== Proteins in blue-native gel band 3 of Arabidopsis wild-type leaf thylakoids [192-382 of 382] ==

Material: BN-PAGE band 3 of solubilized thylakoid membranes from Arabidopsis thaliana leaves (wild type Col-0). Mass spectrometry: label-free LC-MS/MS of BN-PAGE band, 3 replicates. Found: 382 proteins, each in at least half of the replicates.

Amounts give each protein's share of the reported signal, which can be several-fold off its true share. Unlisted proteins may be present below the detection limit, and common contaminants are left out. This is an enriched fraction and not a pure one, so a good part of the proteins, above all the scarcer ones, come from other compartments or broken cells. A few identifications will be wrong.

• Peroxiredoxin Q, chloroplastic (PRXQ) [Q9LU86]; 77 ppm, known location: plastid and chloroplast
• Rhodanese-like domain-containing protein 10 (STR10) [Q9SR92]; 76 ppm, known location: membrane
• GTP binding Elongation factor Tu family protein (At1g07930) [AT1G07930]; 76 ppm
• Photosystem I subunit O (PSAO) [Q949Q5]; 75 ppm, seen in 2 of 3, known location: plastid and chloroplast
• Lysine-tRNA ligase (At3g01060) [AT3G01060]; 74 ppm
• Glyceraldehyde-3-phosphate dehydrogenase GAPC2, cytosolic (GAPC2/GAPC1) [Q9FX54]; 72 ppm, known location: cytoplasm and nucleus
• Peptidyl-prolyl cis-trans isomerase CYP38, chloroplastic (CYP38) [Q9SSA5]; 72 ppm, known location: plastid and chloroplast
• Protein THYLAKOID FORMATION 1, chloroplastic (THF1) [Q9SKT0]; 71 ppm, known location: plastid and chloroplast
• ATP-dependent Clp protease proteolytic subunit 2, mitochondrial (CLPP2) [Q9FN42]; 71 ppm, known location: mitochondrion
• Elongation factor Tu, chloroplastic (TUFA) [P17745]; 70 ppm, known location: plastid and chloroplast
• Probable plastid-lipid-associated protein 12, chloroplastic (PAP12) [Q8LAP6]; 70 ppm, known location: plastid and chloroplast
• Glycerophosphodiester phosphodiesterase GDPDL1 (GDPDL1) [Q7Y208]; 70 ppm, known location: cell membrane
• Sec-independent protein translocase protein TATA, chloroplastic (TATA) [Q9LKU2]; 70 ppm, known location: plastid and chloroplast
• AT5G59613.2; 68 ppm
• 2-Cys peroxiredoxin BAS1, chloroplastic (BAS1) [Q96291]; 68 ppm, known location: plastid and chloroplast
• NAD(P)H-quinone oxidoreductase subunit 1, chloroplastic (ndhA) [Q37165]; 68 ppm, known location: plastid and chloroplast
• Large ribosomal subunit protein uL3c (RPL3A) [Q9SKX4]; 66 ppm, known location: plastid and chloroplast
• Probable membrane metalloprotease ARASP2, chloroplastic (ARASP2) [O23053]; 64 ppm, known location: plastid and chloroplast
• Protein ORANGE-LIKE, chloroplastic (ORLIKE/OR) [Q8VYD8]; 63 ppm, seen in 2 of 3, known location: plastid and chloroplast
• Mitochondrial phosphate carrier protein 3, mitochondrial (MPT3) [Q9FMU6]; 63 ppm, known location: mitochondrion
• Divinyl chlorophyllide a 8-vinyl-reductase, chloroplastic (DVR) [Q1H537]; 62 ppm, known location: plastid and chloroplast
• Large ribosomal subunit protein uL15c (RPL15) [P25873]; 62 ppm, known location: plastid and chloroplast
• Small ribosomal subunit protein uS9c (RPS9) [Q9XJ27]; 61 ppm, known location: plastid and chloroplast
• Membrane metalloprotease ARASP, chloroplastic (ARASP) [O80885]; 61 ppm, known location: plastid and chloroplast
• Cytochrome c biogenesis protein CCS1, chloroplastic (CCS1) [Q9XIA4]; 60 ppm, known location: plastid and chloroplast
• 7-hydroxymethyl chlorophyll a reductase, chloroplastic (HCAR) [Q8GS60]; 60 ppm, known location: plastid and chloroplast
• Photosynthetic NDH subunit of lumenal location 1, chloroplastic (PNSL1) [O80634]; 60 ppm, known location: plastid and chloroplast
• F2J10.10 protein (At1g50020) [AT1G50020]; 59 ppm
• Translation initiation factor IF-2, chloroplastic (At1g17220) [Q9SHI1]; 59 ppm, known location: plastid and chloroplast
• Allene oxide cyclase 3, chloroplastic (AOC3) [Q9LS01]; 59 ppm, known location: plastid and chloroplast
• Photosystem II 10 kDa polypeptide, chloroplastic (PSBR) [P27202]; 58 ppm, known location: plastid and chloroplast
• (thale cress) hypothetical protein (At2g20920) [AT2G20920]; 57 ppm
• Protein CURVATURE THYLAKOID 1D, chloroplastic (CURT1D) [Q8LDD3]; 55 ppm, known location: plastid and chloroplast
• EP1-like glycoprotein 2 (At1g78830) [Q9ZVA2]; 54 ppm, known location: secreted and cell wall
• Thioredoxin family protein (At4g10000) [AT4G10000]; 54 ppm
• Allene oxide cyclase 1, chloroplastic (AOC1) [Q9LS03]; 53 ppm, known location: plastid and chloroplast
• Phytoene synthase 1, chloroplastic (PSY1) [P37271]; 53 ppm, known location: plastid and chloroplast
• Glyceraldehyde-3-phosphate dehydrogenase GAPB, chloroplastic (GAPB) [P25857]; 52 ppm, known location: plastid and chloroplast
• Photosynthetic NDH subunit of lumenal location 2, chloroplastic (PNSL2) [Q9XI73]; 51 ppm, known location: plastid and chloroplast
• Signal recognition particle subunit SRP54, chloroplastic (FFC) [P37107]; 51 ppm, known location: plastid and chloroplast
• Protein phosphatase 2C 57 (PPH1) [P49599]; 50 ppm, known location: membrane and plastid
• At1g72640 (At1g72640) [AT1G72640]; 49 ppm
• Ribulose bisphosphate carboxylase small subunit 2B, chloroplastic (RBCS-2B/RBCS-3B) [P10797]; 49 ppm, known location: plastid and chloroplast
• Sphingoid long-chain bases kinase 2, mitochondrial (LCKB2) [O82359]; 48 ppm, known location: mitochondrion
• At2g32240/F22D22.1 (At2g32240) [AT2G32240]; 47 ppm
• Uncharacterized protein At5g24690 (At5g24690) [AT5G24690]; 47 ppm
• Alpha-glucan water dikinase 1, chloroplastic (GWD1) [Q9SAC6]; 47 ppm, known location: plastid and chloroplast
• Photosystem I chlorophyll a/b-binding protein 2, chloroplastic (LHCA2) [Q9SYW8]; 46 ppm, known location: plastid and chloroplast
• Thiol-disulfide oxidoreductase LTO1 (LTO1) [Q8L540]; 46 ppm, known location: plastid and chloroplast
• Glutamine synthetase, chloroplastic/mitochondrial (GLN2) [Q43127]; 46 ppm, known location: plastid and chloroplast
• Formate dehydrogenase, chloroplastic/mitochondrial (FDH1) [Q9S7E4]; 45 ppm, known location: mitochondrion and plastid
• Magnesium-chelatase subunit ChlH, chloroplastic (CHLH) [Q9FNB0]; 45 ppm, known location: plastid and chloroplast
• PLAT domain-containing protein 1 (PLAT1) [O65660]; 45 ppm, known location: endoplasmic reticulum and plastid
• ABC transporter B family member 28 (ABCB28) [Q8LPQ6]; 45 ppm, known location: membrane
• Malate dehydrogenase 2, peroxisomal (PMDH2) [Q9ZP05]; 44 ppm, known location: peroxisome
• Rhodanese-like domain-containing protein 4A, chloroplastic (STR4A) [Q56XR7]; 44 ppm, known location: plastid and chloroplast
• Protein CONSERVED ONLY IN THE GREEN LINEAGE 160, chloroplastic (CGL160) [O82279]; 44 ppm, known location: plastid and chloroplast
• Uncharacterized protein (At5g42765) [AT5G42765]; 43 ppm
• NAD(P)-linked oxidoreductase superfamily protein (At1g14345) [AT1G14345]; 43 ppm
• Uncharacterized protein At4g13200, chloroplastic (At4g13200) [Q8LDV3]; 42 ppm, known location: plastid and chloroplast
• Photosystem II stability/assembly factor HCF136, chloroplastic (HCF136) [O82660]; 42 ppm, known location: plastid and chloroplast
• Heat shock 70 kDa protein 7, chloroplastic (HSP70-7) [Q9LTX9]; 42 ppm, known location: plastid and chloroplast
• Prolycopene isomerase, chloroplastic (CRTISO) [Q9M9Y8]; 42 ppm, known location: plastid and chloroplast
• SUPPRESSOR OF ZEAXANTHIN-LESS 1,lycopene beta-cylcase (AT2G32640); 42 ppm
• Epimerase family protein SDR39U1 homolog, chloroplastic (GC1) [Q9SJU9]; 41 ppm, known location: plastid and chloroplast
• Chloroplast envelope quinone oxidoreductase homolog (CEQORH) [Q9SV68]; 40 ppm, seen in 2 of 3, known location: plastid and chloroplast
• Myrosinase 2 (TGG2) [Q9C5C2]; 40 ppm, seen in 2 of 3
• Phospholipid hydroperoxide glutathione peroxidase 1, chloroplastic (GPX1/GPX7) [P52032]; 40 ppm, known location: plastid and chloroplast
• Protein TIC 20-v, chloroplastic (TIC20-V) [Q9FM67]; 39 ppm, known location: plastid and chloroplast
• Long-chain-fatty-acid--[acyl-carrier-protein] ligase AEE15, chloroplastic (AAE15) [Q8W471]; 38 ppm, known location: plastid and chloroplast
• Large ribosomal subunit protein uL4c (RPL4) [O50061]; 38 ppm, known location: plastid and chloroplast
• ATP synthase subunit c, chloroplastic (atpH) [P56760]; 38 ppm, known location: plastid and chloroplast
• 15-cis-phytoene desaturase, chloroplastic/chromoplastic (PDS) [Q07356]; 38 ppm, seen in 2 of 3, known location: plastid and chloroplast
• Photosynthetic NDH subunit of lumenal location 4, chloroplastic (PNSL4) [Q9SCY3]; 38 ppm, known location: plastid and chloroplast
• Ferrochelatase-2, chloroplastic (FC2) [O04921]; 38 ppm, known location: plastid and chloroplast
• DEK domain-containing chromatin-associated protein 3 (DEK3) [Q9SUA1]; 38 ppm, known location: nucleus and nucleolus
• Leucine-rich repeat (LRR) family protein (At1g33590) [AT1G33590]; 38 ppm
• Chaperone protein dnaJ A6, chloroplastic (DJA6) [Q9SJZ7]; 37 ppm, known location: plastid and chloroplast
• sn-2 acyl-lipid omega-3 desaturase (ferredoxin), chloroplastic (FAD7) [P46310]; 37 ppm, known location: plastid and chloroplast
• ATP synthase subunit d, mitochondrial (At3g52300) [Q9FT52]; 37 ppm, known location: mitochondrion
• Large ribosomal subunit protein bL12cx (RPL12C/RPL12A) [P36212]; 37 ppm, seen in 2 of 3, known location: plastid and chloroplast
• Early nodulin-like protein 2 (ENODL2) [Q9T076]; 37 ppm, known location: cell membrane
• Photosystem II reaction center protein L (psbL) [P60129]; 37 ppm, seen in 2 of 3, known location: plastid and chloroplast
• Phosphoenolpyruvate carboxylase family protein (At2g43180) [AT2G43180]; 35 ppm, seen in 2 of 3
• Leucine-rich repeat-containing N-terminal plant-type domain-containing protein (At3g20820) [AT3G20820]; 35 ppm
• Heat shock 70 kDa protein 3 (HSP70-3/HSP70-4/HSP70-2/…) [O65719]; 34 ppm, known location: cytoplasm and nucleus
• Large ribosomal subunit protein bL28c (RPL28) [O22795]; 34 ppm, seen in 2 of 3, known location: plastid and chloroplast
• 3-ketoacyl-CoA thiolase 2, peroxisomal (PED1) [Q56WD9]; 34 ppm, known location: peroxisome and glyoxysome
• Beta carbonic anhydrase 1, chloroplastic (BCA1) [P27140]; 34 ppm, known location: plastid and chloroplast
• Photosystem II protein D1 (psbA) [P83755]; 33 ppm, known location: plastid and chloroplast
• PsbP domain-containing protein 4, chloroplastic (PPD4) [O49292]; 33 ppm, known location: plastid and chloroplast
• Pyridoxal reductase, chloroplastic (PLR1) [Q56Y42]; 33 ppm, known location: plastid and chloroplast
• Probable plastid-lipid-associated protein 5, chloroplastic (PAP5) [Q6DBN2]; 32 ppm, known location: plastid and chloroplast
• Small ribosomal subunit protein uS7cz/uS7cy (rps7-A) [P61841]; 32 ppm, seen in 2 of 3, known location: plastid and chloroplast
• Protein LPA3 (LPA3) [Q8H0W0]; 32 ppm, known location: plastid and chloroplast
• Large ribosomal subunit protein bL27c (RPL27) [Q9FLN4]; 32 ppm, known location: plastid and chloroplast
• Small ribosomal subunit protein uS4c (rps4) [P56799]; 32 ppm, known location: plastid and chloroplast
• Glycine--tRNA ligase, chloroplastic/mitochondrial 2 (EDD1) [Q8L785]; 31 ppm, known location: plastid and chloroplast
• Probable zinc metalloprotease EGY1, chloroplastic (EGY1) [Q949Y5]; 31 ppm, known location: plastid and chloroplast
• Thermosome subunit gamma (At5g19540) [AT5G19540]; 31 ppm
• Protein TIC110, chloroplastic (TIC110) [Q8LPR9]; 30 ppm, known location: plastid and chloroplast
• Uncharacterized methyltransferase At2g41040, chloroplastic (At2g41040) [Q0WPT7]; 30 ppm, seen in 2 of 3, known location: plastid and chloroplast
• Photosystem I assembly protein Ycf3 (ycf3) [P61843]; 30 ppm, known location: plastid and chloroplast
• ATP synthase protein YMF19 (YMF19) [P93303]; 30 ppm, known location: mitochondrion
• Glyceraldehyde-3-phosphate dehydrogenase GAPA2, chloroplastic (GAPA2) [Q9LPW0]; 30 ppm, seen in 2 of 3, known location: plastid and chloroplast
• 8-amino-7-oxononanoate synthase (At3g09050) [AT3G09050]; 30 ppm
• Inner membrane protein ALBINO3, chloroplastic (ALB3) [Q8LBP4]; 29 ppm, known location: plastid and chloroplast
• Histone H4 (At1g07660) [P59259]; 29 ppm, seen in 2 of 3, known location: nucleus and chromosome
• Leucine aminopeptidase 2, chloroplastic (LAP2) [Q944P7]; 29 ppm, known location: plastid and chloroplast
• V-type proton ATPase subunit d1 (VHA-d1) [Q9LJI5]; 28 ppm, known location: vacuole
• Uncharacterized oxidoreductase At1g06690, chloroplastic (At1g06690) [Q94A68]; 28 ppm, known location: plastid and chloroplast
• Small COPII coat GTPase SAR1B (SAR1B/SAR1A) [Q01474]; 28 ppm, known location: endoplasmic reticulum and Golgi
• Protein YCF54, chloroplastic (YCF54) [Q9LVM3]; 28 ppm, known location: plastid and chloroplast
• Violaxanthin de-epoxidase, chloroplastic (VDE1) [Q39249]; 27 ppm, known location: plastid and chloroplast
• Ribulose bisphosphate carboxylase small subunit 1A, chloroplastic (RBCS-1A) [P10795]; 27 ppm, known location: plastid and chloroplast
• Saccharopine dehydrogenase NADP binding domain-containing protein (At1g50450) [AT1G50450]; 27 ppm
• Glutamate dehydrogenase 1 (GDH1) [Q43314]; 26 ppm
• AT2G35660.1; 26 ppm
• Large ribosomal subunit protein bL17c (RPL17) [Q9M385]; 26 ppm, known location: plastid and chloroplast
• Probable plastid-lipid-associated protein 3, chloroplastic (PAP3) [O82291]; 25 ppm, seen in 2 of 3, known location: plastid and chloroplast
• Plastoglobule-localized metallopeptidase 48, chloroplastic (PGM48) [Q9LSC4]; 25 ppm, known location: plastid and chloroplast
• Ribonuclease J (RNJ) [Q84W56]; 24 ppm, known location: plastid and chloroplast
• Sodium-dependent phosphate transport protein 1, chloroplastic (ANTR1) [O82390]; 24 ppm, known location: plastid and chloroplast
• DUF3754 family protein, putative (DUF3754) (At2g46915) [AT2G46915]; 24 ppm
• Protein CURVATURE THYLAKOID 1C, chloroplastic (CURT1C) [Q9M812]; 23 ppm, known location: plastid and chloroplast
• Uncharacterized protein At1g32520 (At1g32520) [AT1G32520]; 23 ppm, seen in 2 of 3
• Ubiquinol oxidase 4, chloroplastic/chromoplastic (AOX4) [Q56X52]; 23 ppm, seen in 2 of 3, known location: plastid and chloroplast
• Small ribosomal subunit protein uS15c (rps15) [P56805]; 23 ppm, seen in 2 of 3, known location: plastid and chloroplast
• Uncharacterized protein At3g11560 (At3g11560) [AT3G11560]; 23 ppm
• Probable plastid-lipid-associated protein 11, chloroplastic (PAP11) [O81304]; 23 ppm, seen in 2 of 3, known location: plastid and chloroplast
• Light-regulated protein 1, chloroplastic (LIR1) [Q96500]; 23 ppm, known location: plastid and chloroplast
• Alpha/beta-Hydrolases superfamily protein (At1g74640) [AT1G74640]; 23 ppm
• homolog of Synechocystis YCF37 (AT2G23670.1); 22 ppm, seen in 2 of 3
• Pyrophosphate-energized vacuolar membrane proton pump 1 (AVP1) [P31414]; 22 ppm, known location: vacuole and endosome membrane
• V-type proton ATPase subunit a2 (VHA-a2) [Q9SJT7]; 22 ppm, known location: vacuole
• AB hydrolase-1 domain-containing protein (At5g38520) [AT5G38520]; 22 ppm, seen in 2 of 3
• ER membrane protein complex subunit 1 (At5g11560) [AT5G11560]; 21 ppm
• Clathrin heavy chain 2 (CHC2/CHC1) [Q0WLB5]; 21 ppm, known location: cytoplasmic vesicle membrane and membrane
• Thylakoid lumenal 15 kDa protein 1, chloroplastic (At2g44920) [O22160]; 21 ppm, known location: plastid and chloroplast
• Protease Do-like 2, chloroplastic (DEGP2) [O82261]; 21 ppm, known location: plastid and chloroplast
• Fructose-bisphosphate aldolase 1, chloroplastic (FBA1) [Q9SJU4]; 21 ppm, known location: plastid and chloroplast
• NAD(P)H-quinone oxidoreductase subunit H, chloroplastic (ndhH) [P56753]; 20 ppm, seen in 2 of 3, known location: plastid and chloroplast
• Fasciclin-like arabinogalactan protein 8 (FLA8) [O22126]; 20 ppm, known location: cell membrane
• Carotene epsilon-monooxygenase, chloroplastic (CYP97C1) [Q6TBX7]; 20 ppm, known location: plastid and chloroplast
• K(+) efflux antiporter 2, chloroplastic (KEA2) [O65272]; 19 ppm, known location: plastid and chloroplast
• Expressed protein (At2g44870) [AT2G44870]; 19 ppm, seen in 2 of 3
• Photosystem I reaction center subunit IV B, chloroplastic (PSAE2) [Q9S714]; 18 ppm, known location: plastid and chloroplast
• Preprotein translocase subunit SECE1 (SECE1) [O23342]; 18 ppm, seen in 2 of 3, known location: plastid and chloroplast
• Triose phosphate/phosphate translocator TPT, chloroplastic (TPT) [Q9ZSR7]; 17 ppm, known location: plastid and chloroplast
• Chaperonin 60 subunit beta 2, chloroplastic (CPN60B2/CPN60B1/CPN60B3) [Q9LJE4]; 16 ppm, known location: plastid and chloroplast
• Large ribosomal subunit protein uL6c (RPL6) [O23049]; 16 ppm, known location: plastid and chloroplast
• (thale cress) hypothetical protein (At3g60810) [AT3G60810]; 16 ppm
• PsbP domain-containing protein 1, chloroplastic (PPD1) [O23403]; 15 ppm, known location: plastid and chloroplast
• PGR5-like protein 1B, chloroplastic (PGRL1B) [Q8GYC7]; 15 ppm, known location: plastid and chloroplast
• Heat shock 70 kDa protein BIP2 (BIP2/BIP1) [Q39043]; 15 ppm, known location: endoplasmic reticulum and nucleus
• Light-harvesting complex-like protein OHP1, chloroplastic (OHP1) [O81208]; 14 ppm, known location: plastid and chloroplast
• Protein CHLORORESPIRATORY REDUCTION 41, chloroplastic (CRR41) [Q9C685]; 14 ppm, seen in 2 of 3, known location: plastid and chloroplast
• Glutamate--glyoxylate aminotransferase 1 (GGAT1/GGAT2) [Q9LR30]; 13 ppm, seen in 2 of 3, known location: peroxisome
• Heat shock protein 90-5, chloroplastic (HSP90-5) [Q9SIF2]; 13 ppm, seen in 2 of 3, known location: plastid and chloroplast
• (thale cress) hypothetical protein (At3g51510) [AT3G51510]; 13 ppm, seen in 2 of 3
• Phytyl ester synthase 1, chloroplastic (PES1) [Q9ZVN2]; 13 ppm, seen in 2 of 3, known location: plastid and chloroplast
• AT3g24190/MUJ8_17 (At3g24190) [AT3G24190]; 12 ppm
• Large ribosomal subunit protein uL24c (RPL24) [P92959]; 12 ppm, known location: plastid and chloroplast
• Probable carotenoid cleavage dioxygenase 4, chloroplastic (CCD4) [O49675]; 12 ppm, seen in 2 of 3, known location: plastid and chloroplast
• Large ribosomal subunit protein uL10y (RPP0B/RPP0A/RPP0C) [Q42112]; 12 ppm
• Peptide methionine sulfoxide reductase A4, chloroplastic (MSR4) [P54150]; 12 ppm, known location: plastid and chloroplast
• Stromal processing peptidase, chloroplastic (SPP) [Q9FIH8]; 11 ppm, seen in 2 of 3, known location: plastid and chloroplast
• (thale cress) hypothetical protein (At3g09580) [AT3G09580]; 10 ppm
• Phosphoglycerate kinase 1, chloroplastic (PGK1) [Q9LD57]; 10 ppm, known location: plastid and chloroplast
• Large ribosomal subunit protein uL10c (RPL10) [Q9FY50]; 10 ppm, known location: plastid and chloroplast
• Large ribosomal subunit protein uL23cz/uL23cy (rpl23-A) [P61845]; 10 ppm, seen in 2 of 3, known location: plastid and chloroplast
• Protein CHAPERONE-LIKE PROTEIN OF POR1, chloroplastic (CPP1) [Q9FN50]; 9.5 ppm, seen in 2 of 3, known location: mitochondrion and plastid
• Alternative NAD(P)H-ubiquinone oxidoreductase C1, chloroplastic/mitochondrial (NDC1) [Q8GXR9]; 9.4 ppm, seen in 2 of 3, known location: mitochondrion and plastid
• Putative DUF21 domain-containing protein At3g13070, chloroplastic (CBSDUFCH1/CBSDUFCH2) [Q9LK65]; 9.4 ppm, seen in 2 of 3, known location: plastid and chloroplast
• cox2arabC; 9.2 ppm, seen in 2 of 3
• AT3G56010.1; 8.2 ppm
• Potassium transporter 3 (POT3) [Q9FE38]; 7.4 ppm, seen in 2 of 3, known location: cell membrane
• PLAT domain-containing protein 2 (PLAT2) [Q9SIE7]; 7 ppm, seen in 2 of 3, known location: endoplasmic reticulum
• RING-type E3 ubiquitin transferase (At1g52780) [AT1G52780]; 7 ppm, seen in 2 of 3
• Phospho-2-dehydro-3-deoxyheptonate aldolase 2, chloroplastic (DHS2) [Q00218]; 6.7 ppm, known location: plastid and chloroplast
• Large ribosomal subunit protein uL22c (rpl22) [P56795]; 6.4 ppm, seen in 2 of 3, known location: plastid and chloroplast
• Malate dehydrogenase, chloroplastic (At3g47520) [Q9SN86]; 6.3 ppm, seen in 2 of 3, known location: plastid and chloroplast
• L-ascorbate peroxidase 3 (APX3/APX5) [Q42564]; 6.3 ppm, seen in 2 of 3, known location: peroxisome and glyoxysome membrane
• Protein LUTEIN DEFICIENT 5, chloroplastic (CYP97A3) [Q93VK5]; 6.2 ppm, seen in 2 of 3, known location: plastid and chloroplast
• Glycolate oxidase 1 (GLO1) [Q9LRR9]; 6 ppm, seen in 2 of 3, known location: peroxisome
• Serine hydroxymethyltransferase 1, mitochondrial (SHM1) [Q9SZJ5]; 5.8 ppm, known location: mitochondrion and cytoplasm
• Uncharacterized protein At4g13550 (At4g13550) [AT4G13550]; 4.7 ppm, seen in 2 of 3
• Thioredoxin M2, chloroplastic (TRXM2) [Q9SEU8]; 3.8 ppm, seen in 2 of 3, known location: plastid and chloroplast
• Pentatricopeptide repeat-containing protein At1g74850, chloroplastic (PTAC2) [Q9S7Q2]; 3.7 ppm, seen in 2 of 3, known location: plastid and chloroplast
• Patellin-2 (PATL2) [Q56ZI2]; 2.9 ppm, seen in 2 of 3, known location: membrane and cytoplasm
• Probable methyltransferase PMT24 (At1g29470) [Q6NPR7]; 1.6 ppm, seen in 2 of 3, known location: Golgi